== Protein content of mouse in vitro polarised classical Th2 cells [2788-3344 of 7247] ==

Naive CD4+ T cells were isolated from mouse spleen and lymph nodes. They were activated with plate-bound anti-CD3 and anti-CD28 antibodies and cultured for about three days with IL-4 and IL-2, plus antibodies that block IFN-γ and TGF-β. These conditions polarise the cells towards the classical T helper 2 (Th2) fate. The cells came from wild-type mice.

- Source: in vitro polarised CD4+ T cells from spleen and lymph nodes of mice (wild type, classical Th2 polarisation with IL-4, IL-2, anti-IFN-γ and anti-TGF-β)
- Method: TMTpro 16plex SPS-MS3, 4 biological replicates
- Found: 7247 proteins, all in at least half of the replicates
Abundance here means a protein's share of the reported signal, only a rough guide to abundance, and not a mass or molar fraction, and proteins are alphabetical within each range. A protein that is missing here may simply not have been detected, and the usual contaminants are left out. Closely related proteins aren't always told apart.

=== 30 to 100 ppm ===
gene name	name
Abcd3	ATP-binding cassette sub-family D member 3
Abi1	Abl interactor 1
Abraxas2	BRISC complex subunit Abraxas 2
Acadsb	Short/branched chain specific acyl-CoA dehydrogenase, mitochondrial
Acap2	Arf-GAP with coiled-coil, ANK repeat and PH domain-containing protein 2
Acbd3	Golgi resident protein GCP60
Actr10	Actin-related protein 10
Actr1a	Alpha-centractin
Actr8	Actin-related protein 8
Acyp1	Acylphosphatase-1
Agap2	Arf-GAP with GTPase, ANK repeat and PH domain-containing protein 2
Agps	Alkyldihydroxyacetonephosphate synthase, peroxisomal
Ahsa2	Activator of 90 kDa heat shock protein ATPase homolog 2
Aim2	Interferon-inducible protein AIM2
Akr1b10	aldose reductase
Akr1c12	Aldo-keto reductase a
Akt1s1	Proline-rich AKT1 substrate 1
Alcam	CD166 antigen
Alg1	Chitobiosyldiphosphodolichol beta-mannosyltransferase
Anapc2	Anaphase-promoting complex subunit 2
Anapc5	Anaphase-promoting complex subunit 5
Anapc7	Anaphase-promoting complex subunit 7
Ankrd13a	Ankyrin repeat domain-containing protein 13A
Ankrd28	Serine/threonine-protein phosphatase 6 regulatory ankyrin repeat subunit A
Anks1a	Ankyrin repeat and SAM domain-containing protein 1A
Anln	Anillin
Ap1s1	AP-1 complex subunit sigma-1A
Ap4e1	AP-4 complex subunit epsilon-1
Apmap	Adipocyte plasma membrane-associated protein
Arap1	Arf-GAP with Rho-GAP domain, ANK repeat and PH domain-containing protein 1
Arhgap12	Rho GTPase-activating protein 12
Arhgap26	Rho GTPase-activating protein 26
Arhgef7	Rho guanine nucleotide exchange factor 7
Arl2bp	ADP-ribosylation factor-like protein 2-binding protein
Arl6ip4	ADP-ribosylation factor-like protein 6-interacting protein 4
Arl8b	ADP-ribosylation factor-like protein 8B
Armt1	Damage-control phosphatase ARMT1
Asb3	Ankyrin repeat and SOCS box protein 3
Asf1a	Histone chaperone ASF1A
Ate1	Arginyl-tRNA--protein transferase 1
Atf7ip	Activating transcription factor 7-interacting protein 1
Atg12	Ubiquitin-like protein ATG12
Atg16l1	Autophagy-related protein 16-1
Atg5	Autophagy protein 5
Atp1b3	Sodium/potassium-transporting ATPase subunit beta-3
Atp5mg	ATP synthase F(0) complex subunit g, mitochondrial
Atp6v1c1	V-type proton ATPase subunit C 1
Atp6v1d	V-type proton ATPase subunit D
Atp6v1f	V-type proton ATPase subunit F
Aup1	Lipid droplet-regulating VLDL assembly factor AUP1
Aurkb	Aurora kinase B
B4galt1	Beta-1,4-galactosyltransferase 1
Babam2	BRISC and BRCA1-A complex member 2
Bag1	BAG family molecular chaperone regulator 1
Bcor	BCL-6 corepressor
Bphl	Serine hydrolase BPHL
Brat1	Integrator complex assembly factor BRAT1
Brd1	Bromodomain-containing protein 1
Brd8	Bromodomain-containing protein 8
Cabin1	Calcineurin-binding protein cabin-1
Cactin	Splicing factor Cactin
Camk2g	Calcium/calmodulin-dependent protein kinase type II subunit gamma
Carnmt1	Carnosine N-methyltransferase
Casp8ap2	CASP8-associated protein 2
Cbr1	Carbonyl reductase [NADPH] 1
Ccdc50	Coiled-coil domain-containing protein 50
Ccdc69	Coiled-coil domain-containing protein 69
Ccdc88c	Protein Daple
Ccdc93	Coiled-coil domain-containing protein 93
Ccnk	Cyclin-K
Ccs	Copper chaperone for superoxide dismutase
Cd247	T-cell surface glycoprotein CD3 zeta chain
Cd48	CD48 antigen
Cdc26	Anaphase-promoting complex subunit CDC26
Cdca8	Borealin
Cdk7	Cyclin-dependent kinase 7
Cdk9	Cyclin-dependent kinase 9
Celf2	CUGBP Elav-like family member 2
Cep131	Centrosomal protein of 131 kDa
Cep152	Centrosomal protein of 152 kDa
Cep192	Centrosomal protein 192
Cep350	Centrosome-associated protein 350
Cert1	Ceramide transfer protein
Cfap20	Cilia- and flagella-associated protein 20
Champ1	Chromosome alignment-maintaining phosphoprotein 1
Chp1	Calcineurin B homologous protein 1
Chuk	Inhibitor of nuclear factor kappa-B kinase subunit alpha
Ciao1	Probable cytosolic iron-sulfur protein assembly protein CIAO1
Cisd1	CDGSH iron-sulfur domain-containing protein 1
Clk3	Dual specificity protein kinase CLK3
Clpb	Mitochondrial disaggregase
Clptm1	Putative lipid scramblase CLPTM1
Clta	Clathrin light chain A
Cmas	N-acylneuraminate cytidylyltransferase
Cnot2	CCR4-NOT transcription complex subunit 2
Cnpy4	Protein canopy homolog 4
Coa3	Cytochrome c oxidase assembly factor 3 homolog, mitochondrial
Cobll1	Cordon-bleu protein-like 1
Commd3	COMM domain-containing protein 3
Comt	Catechol O-methyltransferase
Copg2	Coatomer subunit gamma-2
Cops6	COP9 signalosome complex subunit 6
Cops8	COP9 signalosome complex subunit 8
Cox4i1	Cytochrome c oxidase subunit 4 isoform 1, mitochondrial
Cpox	Oxygen-dependent coproporphyrinogen-III oxidase, mitochondrial
Cpsf4	Cleavage and polyadenylation specificity factor subunit 4
Cr1l	Complement component receptor 1-like protein
Crebbp	Histone lysine acetyltransferase CREBBP
Crlf3	Cytokine receptor-like factor 3
Crtap	Cartilage-associated protein
Crtc2	CREB-regulated transcription coactivator 2
Cryz	Quinone oxidoreductase
Cryzl1	Quinone oxidoreductase-like protein 1
Csnk1g1	Casein kinase I isoform gamma-1
Cst3	Cystatin-C
Cstf1	Cleavage stimulation factor subunit 1
Cyb5r1	NADH-cytochrome b5 reductase 1
Cyp20a1	Cytochrome P450 20A1
Cyth4	Cytohesin-4
Cytip	Cytohesin-interacting protein
Dapl1	Death-associated protein-like 1
Dbt	Lipoamide acyltransferase component of branched-chain alpha-keto acid dehydrogenase complex, mitochondrial
Dcp1a	mRNA-decapping enzyme 1A
Dctn3	Dynactin subunit 3
Dctn4	Dynactin subunit 4
Ddhd2	Triacylglycerol hydrolase DDHD2
Ddx11	ATP-dependent DNA helicase DDX11
Ddx31	ATP-dependent DNA helicase DDX31
Ddx50	ATP-dependent RNA helicase DDX50
Decr1	2,4-dienoyl-CoA reductase [(3E)-enoyl-CoA-producing], mitochondrial
Dennd3	DENN domain-containing protein 3
Denr	Density-regulated protein
Dgkd	Diacylglycerol kinase delta
Dglucy	D-glutamate cyclase, mitochondrial
Dhcr24	Delta(24)-sterol reductase
Dhps	Deoxyhypusine synthase
Dhrs1	Dehydrogenase/reductase SDR family member 1
Dhx33	ATP-dependent RNA helicase DHX33
Dis3l	DIS3-like exonuclease 1
Dlg1	Disks large homolog 1
Dlgap4	Disks large-associated protein 4
Dnaaf10	Dynein axonemal assembly factor 10
Dpcd	Protein DPCD
Dus3l	tRNA-dihydrouridine(47) synthase [NAD(P)(+)]-like
Dusp12	Dual specificity protein phosphatase 12
Dyrk1a	Dual specificity tyrosine-phosphorylation-regulated kinase 1A
Ech1	Delta(3,5)-Delta(2,4)-dienoyl-CoA isomerase, mitochondrial
Eef1akmt1	EEF1A lysine methyltransferase 1
Ehbp1l1	EH domain-binding protein 1-like protein 1
Eif1	Eukaryotic translation initiation factor 1
Eif2ak4	eIF-2-alpha kinase GCN2
Eif2b3	Translation initiation factor eIF2B subunit gamma
Eif2b4	Translation initiation factor eIF2B subunit delta
Elp6	Elongator complex protein 6
Emc2	ER membrane protein complex subunit 2
Emc4	ER membrane protein complex subunit 4
Emc7	Endoplasmic reticulum membrane protein complex subunit 7
Endog	Endonuclease G, mitochondrial
Ep400	E1A-binding protein p400
Erbin	Erbin
Ercc2	General transcription and DNA repair factor IIH helicase subunit XPD
Ermp1	Endoplasmic reticulum metallopeptidase 1
Eurl	Protein EURL homolog
Ewsr1	RNA-binding protein EWS
Exoc3	Exocyst complex component 3
Exoc6	Exocyst complex component 6
Exosc6	Exosome complex component MTR3
Exosc9	Exosome complex component RRP45
Fam162a	Protein FAM162A
Fam3c	Protein FAM3C
Fam98a	Protein FAM98A
Fam98c	Family with sequence similarity 98, member C
Fhl3	Four and a half LIM domains protein 3
Filip1l	Filamin A-interacting protein 1-like
Fis1	Mitochondrial fission 1 protein
Flad1	FAD synthase
Fndc3a	Fibronectin type-III domain-containing protein 3A
Fnta	Protein farnesyltransferase/geranylgeranyltransferase type-1 subunit alpha
Foxo1	Forkhead box protein O1
Foxp4	Forkhead box protein P4
Fscn1	Fascin
Fxr2	RNA-binding protein FXR2
Fyb1	FYN-binding protein 1
Gaa	Lysosomal alpha-glucosidase
Gabpb2	GA-binding protein subunit beta-2
Gale	UDP-glucose 4-epimerase
Gata3	Trans-acting T-cell-specific transcription factor GATA-3
Gbp6	Guanylate-binding protein 6
Gcc1	GRIP and coiled-coil domain-containing protein 1
Gigyf1	GRB10-interacting GYF protein 1
Glmn	Glomulin
Gltp	Glycolipid transfer protein
Gm2a	Ganglioside GM2 activator
Gmppb	Mannose-1-phosphate guanylyltransferase catalytic subunit beta
Gon4l	GON-4-like protein
Gopc	Golgi-associated PDZ and coiled-coil motif-containing protein
Gpatch4	G patch domain-containing protein 4
Gpkow	G-patch domain and KOW motifs-containing protein
Gpn1	GPN-loop GTPase 1
Gpx1	Glutathione peroxidase 1
Gramd4	GRAM domain-containing protein 4
Grk6	G protein-coupled receptor kinase 6
Grwd1	Glutamate-rich WD repeat-containing protein 1
Gsk3b	Glycogen synthase kinase-3 beta
Gtf3c4	General transcription factor 3C polypeptide 4
Gtpbp2	GTP-binding protein 2
H1-3	Histone H1.3
H2-L	H-2 class I histocompatibility antigen, L-D alpha chain
H6pd	GDH/6PGL endoplasmic bifunctional protein
Hacl1	2-hydroxyacyl-CoA lyase 1
Hagh	Hydroxyacylglutathione hydrolase, mitochondrial
Haus7	HAUS augmin-like complex subunit 7
Hdac3	Histone deacetylase 3
Hdac8	Histone deacetylase 8
Hectd3	E3 ubiquitin-protein ligase HECTD3
Hgh1	Protein HGH1 homolog
Hmgb1	High mobility group protein B1
Hmgb3	High mobility group protein B3
Hnrnpll	Heterogeneous nuclear ribonucleoprotein L-like
Hook2	Protein Hook homolog 2
Hras	GTPase HRas
Hscb	Iron-sulfur cluster co-chaperone protein HscB
Hsd17b7	3-keto-steroid reductase/17-beta-hydroxysteroid dehydrogenase 7
Hsdl2	Hydroxysteroid dehydrogenase-like protein 2
Hspbap1	HSPB1-associated protein 1
Htatip2	Protein HTATIP2
Hypk	Huntingtin-interacting protein K
Iap	IgE-binding protein
Igf1r	Insulin-like growth factor 1 receptor
Il12rb1	Interleukin-12 receptor subunit beta-1
Il24	Interleukin-24
Imp4	U3 small nucleolar ribonucleoprotein protein IMP4
Inf2	Inverted formin-2
Inpp1	Inositol polyphosphate 1-phosphatase
Inpp4a	Inositol polyphosphate-4-phosphatase type I A
Ints10	Integrator complex subunit 10
Irgm1	Immunity-related GTPase family M protein 1
Itm2a	Integral membrane protein 2A
Izumo1r	Sperm-egg fusion protein Juno
Jakmip1	Janus kinase and microtubule-interacting protein 1
Junb	Transcription factor JunB
Kansl3	KAT8 regulatory NSL complex subunit 3
Kcmf1	E3 ubiquitin-protein ligase KCMF1
Kdm1b	Lysine-specific histone demethylase 1B
Kdm4c	Lysine-specific demethylase 4C
Keap1	Kelch-like ECH-associated protein 1
Kif13b	Kinesin family member 13B
Klhl9	Kelch-like protein 9
Kmt2b	Histone-lysine N-methyltransferase 2B
Kpna1	Importin subunit alpha-5
Lclat1	Lysocardiolipin acyltransferase 1
Lcmt1	Leucine carboxyl methyltransferase 1
Leng8	Leukocyte receptor cluster member 8 homolog
Lgals1	Galectin-1
Limd1	LIM domain-containing protein 1
Lin7c	Protein lin-7 homolog C
Lsg1	Large subunit GTPase 1 homolog
Lsm8	U6 snRNA-associated Sm-like protein LSm8
Lypla2	Acyl-protein thioesterase 2
M6pr	Cation-dependent mannose-6-phosphate receptor
Madd	MAP kinase-activating death domain protein
Maea	E3 ubiquitin-protein transferase MAEA
Magt1	Dolichyl-diphosphooligosaccharide--protein glycosyltransferase subunit MAGT1
Map3k1	Mitogen-activated protein kinase kinase kinase 1
Map7d1	MAP7 domain-containing protein 1
Mark3	MAP/microtubule affinity-regulating kinase 3
Mbd2	Methyl-CpG-binding domain protein 2
Mbd3	Methyl-CpG-binding domain protein 3
Mbnl1/Mbnl2	Muscleblind-like protein 1
Mccc1	Methylcrotonoyl-CoA carboxylase subunit alpha, mitochondrial
Mccc2	Methylcrotonoyl-CoA carboxylase beta chain, mitochondrial
Med10	Mediator of RNA polymerase II transcription subunit 10
Med15	Mediator of RNA polymerase II transcription subunit 15
Men1	Menin
Mettl18	Histidine protein methyltransferase 1 homolog
Mettl6	tRNA N(3)-cytidine methyltransferase METTL6
Mideas	Mitotic deacetylase associated SANT domain protein
Mios	GATOR2 complex protein MIOS
Mix23	Protein MIX23
Mkrn2	E3 ubiquitin-protein ligase makorin-2
Mms19	MMS19 nucleotide excision repair protein homolog
Mms22l	Protein MMS22-like
Mndal	Myeloid cell nuclear differentiation antigen-like protein
Mob4	MOB-like protein phocein
Mpc2	Mitochondrial pyruvate carrier 2
Mphosph6	M-phase phosphoprotein 6
Mpi	Mannose-6-phosphate isomerase
Mri1	Methylthioribose-1-phosphate isomerase
Mrpl15	Large ribosomal subunit protein uL15m
Mrpl19	Large ribosomal subunit protein bL19m
Mrpl20	Large ribosomal subunit protein bL20m
Mrpl39	Large ribosomal subunit protein mL39
Mrpl4	Large ribosomal subunit protein uL4m
Mrps18b	Small ribosomal subunit protein mS40
Mrps30	Large ribosomal subunit protein mL65
Mrps31	Small ribosomal subunit protein mS31
Mtf2	Metal-response element-binding transcription factor 2
Mthfs	5-formyltetrahydrofolate cyclo-ligase
Mtif2	Translation initiation factor IF-2, mitochondrial
Mtnd1	NADH-ubiquinone oxidoreductase chain 1
Mvd	Diphosphomevalonate decarboxylase
Nbeal2	Neurobeachin-like protein 2
Ncbp2	Nuclear cap-binding protein subunit 2
Ncbp3	Nuclear cap-binding protein subunit 3
Ncdn	Neurochondrin
Ncoa2	Nuclear receptor coactivator 2
Ncor2	Nuclear receptor corepressor 2
Ncstn	Nicastrin
Ndc1	Nucleoporin NDC1
Ndufa7	NADH dehydrogenase [ubiquinone] 1 alpha subcomplex subunit 7
Ndufaf7	Protein arginine methyltransferase NDUFAF7, mitochondrial
Ndufs3	NADH dehydrogenase [ubiquinone] iron-sulfur protein 3, mitochondrial
Ndufs4	NADH dehydrogenase [ubiquinone] iron-sulfur protein 4, mitochondrial
Ndufv2	NADH dehydrogenase [ubiquinone] flavoprotein 2, mitochondrial
Necap2	Adaptin ear-binding coat-associated protein 2
Nedd4	E3 ubiquitin-protein ligase NEDD4
Nelfe	Negative elongation factor E
Nfatc1	Nuclear factor of activated T-cells, cytoplasmic 1
Nfatc2ip	NFATC2-interacting protein
Nfxl1	Nuclear transcription factor, X-box binding-like 1
Nfyc	Nuclear transcription factor Y subunit gamma
Ngdn	Neuroguidin
Ngly1	Peptide-N(4)-(N-acetyl-beta-glucosaminyl)asparagine amidase
Nherf1	Na(+)/H(+) exchange regulatory cofactor NHE-RF1
Nkapd1	NKAP domain containing 1
Nln	Neurolysin, mitochondrial
Nol9	Polynucleotide 5'-hydroxyl-kinase NOL9
Notch2	Neurogenic locus notch homolog protein 2
Npepl1	Probable aminopeptidase NPEPL1
Nr3c1	Glucocorticoid receptor
Nrbp1	Nuclear receptor-binding protein
Nsd1	Histone-lysine N-methyltransferase, H3 lysine-36 specific
Nudcd2	NudC domain-containing protein 2
Nudt2	Bis(5'-nucleosyl)-tetraphosphatase [asymmetrical]
Numb	Protein numb homolog
Obi1	ORC ubiquitin ligase 1
Orc2	Origin recognition complex subunit 2
Osgep	tRNA N6-adenosine threonylcarbamoyltransferase
Oxnad1	Oxidoreductase NAD-binding domain-containing protein 1
Pacsin1	Protein kinase C and casein kinase substrate in neurons protein 1
Padi2	Protein-arginine deiminase type-2
Pafah1b3	Platelet-activating factor acetylhydrolase IB subunit alpha1
Patl1	Protein PAT1 homolog 1
Pcmt1	Protein-L-isoaspartate(D-aspartate) O-methyltransferase
Pdia5	Protein disulfide-isomerase A5
Pdk3	[Pyruvate dehydrogenase (acetyl-transferring)] kinase isozyme 3, mitochondrial
Pdlim5	PDZ and LIM domain protein 5
Pdxk	Pyridoxal kinase
Pdzd8	PDZ domain-containing protein 8
Pex5	Peroxisomal targeting signal 1 receptor
Pfdn6	Prefoldin subunit 6
Phactr2	Phosphatase and actin regulator
Phc2	Polyhomeotic-like protein 2
Phf8	Histone lysine demethylase PHF8
Pi4kb	Phosphatidylinositol 4-kinase beta
Pikfyve	1-phosphatidylinositol 3-phosphate 5-kinase
Pin4	Peptidyl-prolyl cis-trans isomerase NIMA-interacting 4
Pip4k2a	Phosphatidylinositol 5-phosphate 4-kinase type-2 alpha
Pkn2	Serine/threonine-protein kinase N2
Plbd2	Putative phospholipase B-like 2
Plxnd1	Plexin-D1
Pmm2	Phosphomannomutase 2
Pmpcb	Mitochondrial-processing peptidase subunit beta
Pmvk	Phosphomevalonate kinase
Pold2	DNA polymerase delta subunit 2
Polr1d	DNA-directed RNA polymerases I and III subunit RPAC2
Polr2d	DNA-directed RNA polymerase II subunit RPB4
Polr2e	DNA-directed RNA polymerases I, II, and III subunit RPABC1
Polr3b	DNA-directed RNA polymerase III subunit RPC2
Ppig	Peptidyl-prolyl cis-trans isomerase G
Ppm1a	Protein phosphatase 1A
Ppm1b	Protein phosphatase 1B
Ppp2r5a	Serine/threonine-protein phosphatase 2A 56 kDa regulatory subunit alpha isoform
Ppp3r1	Calcineurin subunit B type 1
Ppp4r1	Serine/threonine-protein phosphatase 4 regulatory subunit 1
Pqbp1	Polyglutamine-binding protein 1
Prkag1	5'-AMP-activated protein kinase subunit gamma-1
Prkca	Protein kinase C alpha type
Prpf18	Pre-mRNA-splicing factor 18
Prune1	Exopolyphosphatase PRUNE1
Psmd9	26S proteasome non-ATPase regulatory subunit 9
Ptges2	Prostaglandin E synthase 2
Ptgr2	Prostaglandin reductase 2
Ptms	Parathymosin
Pus10	tRNA pseudouridine synthase Pus10
Pwwp3a	PWWP domain-containing DNA repair factor 3A
Pxn	Paxillin
Pym1	Partner of Y14 and mago
Q9CRC3	UPF0235 protein C15orf40 homolog
Qsox2	Sulfhydryl oxidase 2
R3hdm1	R3H domain containing 1
Rab11fip1	Rab11 family-interacting protein 1
Rab43	Ras-related protein Rab-43
Rab4b	Ras-related protein Rab-4B
Rab9a	Ras-related protein Rab-9A
Rabgef1	Rab5 GDP/GTP exchange factor
Rad18	E3 ubiquitin-protein ligase RAD18
Rai1	Retinoic acid-induced protein 1
Rai14	Ankycorbin
Ralgapa1	Ral GTPase-activating protein subunit alpha-1
Rassf2	Ras association domain-containing protein 2
Rassf5	Ras association domain-containing protein 5
Rbm4	RNA-binding protein 4
Rbm7	RNA-binding protein 7
Rbsn	Rabenosyn-5
Rhot1	Mitochondrial Rho GTPase 1
Ric8a	Chaperone Ric-8A
Riok1	Serine/threonine-protein kinase RIO1
Riok2	Serine/threonine-protein kinase RIO2
Rnaseh2a	Ribonuclease H2 subunit A
Rnf31	E3 ubiquitin-protein ligase RNF31
Rpl19	Large ribosomal subunit protein eL19
Rpl36	Large ribosomal subunit protein eL36
Rpl37a	Large ribosomal subunit protein eL43
Rpl7l1	Large ribosomal subunit protein uL30-like 1
Rpp38	Ribonuclease P protein subunit p38
Rps26	Small ribosomal subunit protein eS26
Rrp9	U3 small nucleolar RNA-interacting protein 2
Rsrc2	Arginine/serine-rich coiled-coil protein 2
Rufy1	RUN and FYVE domain-containing protein 1
Scaf4	SR-related and CTD-associated factor 4
Scamp3	Secretory carrier-associated membrane protein 3
Scyl2	SCY1-like protein 2
Sdr39u1	Epimerase family protein SDR39U1
Sec11c	Signal peptidase complex catalytic subunit SEC11C
Seh1l	Nucleoporin SEH1
Senp1	Sentrin-specific protease 1
Serpinb6	Serpin B6
Setd1a	Histone-lysine N-methyltransferase SETD1A
Setdb1	Histone-lysine N-methyltransferase SETDB1
Sf3b5	Splicing factor 3B subunit 5
Sgpl1	Sphingosine-1-phosphate lyase 1
Sh3bgrl3	SH3 domain-binding glutamic acid-rich-like protein 3
Shprh	E3 ubiquitin-protein ligase SHPRH
Sirt2	NAD-dependent protein deacetylase sirtuin-2
Sirt7	NAD-dependent protein deacetylase sirtuin-7
Skic2	Superkiller complex protein 2
Slamf7	SLAM family member 7
Slc25a22	Mitochondrial glutamate carrier 1
Slc35b2	Adenosine 3'-phospho 5'-phosphosulfate transporter 1
Slfn9	Schlafen family member 9
Slx9	Ribosome biogenesis protein SLX9 homolog
Smarcd1	SWI/SNF-related matrix-associated actin-dependent regulator of chromatin subfamily D member 1
Smg8	Nonsense-mediated mRNA decay factor SMG8
Smox	Spermine oxidase
Spag7	Sperm-associated antigen 7
Spart	Spartin
Spast	Spastin
Spryd4	SPRY domain-containing protein 4
Spty2d1	Protein SPT2 homolog
Ssh2	Protein phosphatase Slingshot homolog 2
Ssna1	Microtubule nucleation factor SSNA1
Ssr4	Translocon-associated protein subunit delta
Stap1	Signal-transducing adaptor protein 1
Stat4	Signal transducer and activator of transcription 4
Steep1	STING ER exit protein
Stim2	Stromal interaction molecule 2
Strip1	Striatin-interacting protein 1
Stx11	Syntaxin-11
Stx7	Syntaxin-7
Stxbp1	Syntaxin-binding protein 1
Stxbp3	Syntaxin-binding protein 3
Sun1	SUN domain-containing protein 1
Supt4h1a/Supt4h1b	Transcription elongation factor SPT4-A
Suv39h1	Histone-lysine N-methyltransferase SUV39H1
Syf2	Pre-mRNA-splicing factor SYF2
Syne1	Nesprin-1
Syngr2	Synaptogyrin-2
Synj2bp	Synaptojanin-2-binding protein
Taf5	Transcription initiation factor TFIID subunit 5
Taf5l	TAF5-like RNA polymerase II p300/CBP-associated factor-associated factor 65 kDa subunit 5L
Taf6	Transcription initiation factor TFIID subunit 6
Taf7	Transcription initiation factor TFIID subunit 7
Tarbp1	tRNA (guanosine(18)-2'-O)-methyltransferase TARBP1
Tars2	Threonine--tRNA ligase, mitochondrial
Tatdn1	Deoxyribonuclease TATDN1
Tbcc	Tubulin-specific chaperone C
Tbce	Tubulin-specific chaperone E
Tbl1xr1	F-box-like/WD repeat-containing protein TBL1XR1
Tbl2	Transducin beta-like protein 2
Tfam	Transcription factor A, mitochondrial
Tgoln1/Tgoln2	Trans-Golgi network integral membrane protein 1
Tgtp1/Tgtp2	T-cell-specific guanine nucleotide triphosphate-binding protein 1
Thoc3	THO complex subunit 3
Thumpd3	tRNA (guanine(6)-N(2))-methyltransferase THUMP3
Tia1	Cytotoxic granule associated RNA binding protein TIA1
Timm13	Mitochondrial import inner membrane translocase subunit Tim13
Tjp2	Tight junction protein 2
Tlk2	Serine/threonine-protein kinase tousled-like 2
Tmed9	Transmembrane emp24 domain-containing protein 9
Tnfaip3	Tumor necrosis factor alpha-induced protein 3
Tnks1bp1	182 kDa tankyrase-1-binding protein
Tnrc6a	Trinucleotide repeat-containing gene 6A protein
Top3b	DNA topoisomerase 3-beta-1
Tpd52l2	Tumor protein D54
Traf6	TNF receptor-associated factor 6
Trappc4	Trafficking protein particle complex subunit 4
Trim24	Transcription intermediary factor 1-alpha
Trim27	Zinc finger protein RFP
Trim32	E3 ubiquitin-protein ligase TRIM32
Trim56	E3 ubiquitin-protein ligase TRIM56
Trip10	Cdc42-interacting protein 4
Trir	Telomerase RNA component interacting RNase
Ttc1	Tetratricopeptide repeat protein 1
Ttc33	Tetratricopeptide repeat protein 33
Ttf1	Transcription termination factor 1
Ttk	Dual specificity protein kinase TTK
Tubg1/Tubg2	Tubulin gamma-1 chain
Txn2	Thioredoxin, mitochondrial
Txnl4a	Thioredoxin-like protein 4A
Tyw1	S-adenosyl-L-methionine-dependent tRNA 4-demethylwyosine synthase TYW1
Uap1	UDP-N-acetylhexosamine pyrophosphorylase
Ubac2	Ubiquitin-associated domain-containing protein 2
Ube2v1	Ubiquitin-conjugating enzyme E2 variant 1
Ubfd1	Ubiquitin domain-containing protein UBFD1
Ubn2	Ubinuclein-2
Ubp1	Upstream-binding protein 1
Ubr1	E3 ubiquitin-protein ligase UBR1
Ubxn6	UBX domain-containing protein 6
Ufsp2	Ufm1-specific protease 2
Usb1	U6 snRNA phosphodiesterase 1
Usf2	Upstream stimulatory factor 2
Vkorc1l1	Vitamin K epoxide reductase complex subunit 1-like protein 1
Vldlr	Very low-density lipoprotein receptor
Vps11	Vacuolar protein sorting-associated protein 11 homolog
Vps16	Vacuolar protein sorting-associated protein 16 homolog
Vps28	Vacuolar protein sorting-associated protein 28 homolog
Vps45	Vacuolar protein sorting-associated protein 45
Vps51	Vacuolar protein sorting-associated protein 51 homolog
Vps52	Vacuolar protein sorting-associated protein 52 homolog
Vwa5a	von Willebrand factor A domain-containing protein 5A
Was	Actin nucleation-promoting factor WAS
Washc2	WASH complex subunit 2
Wdr18	WD repeat-containing protein 18
Wdr4	tRNA (guanine-N(7)-)-methyltransferase non-catalytic subunit WDR4
Wdr59	GATOR2 complex protein WDR59
Wdr77	Methylosome protein WDR77
Wdr91	WD repeat-containing protein 91
Wiz	Protein Wiz
Yeats4	YEATS domain-containing protein 4
Yy1	Transcriptional repressor protein YY1
Zcchc7	Zinc finger CCHC domain-containing protein 7
Zcchc8	Zinc finger CCHC domain-containing protein 8
Zer1	Protein zer-1 homolog
Zfp217	Zinc finger protein 217
Zfp362	Zinc finger protein 362
Zfp407	Zinc finger protein 407
Zfyve16	Zinc finger FYVE domain-containing protein 16
Zhx2	Zinc fingers and homeoboxes protein 2
Zmym2	Zinc finger MYM-type protein 2
Zmym4	Zinc finger MYM-type protein 4
Znf106	Zinc finger protein 106
Znf148	Zinc finger protein 148
Znf280c	Zinc finger protein 280C
Znf330	Zinc finger protein 330
Znf512	Zinc finger protein 512
Znf830	Zinc finger protein 830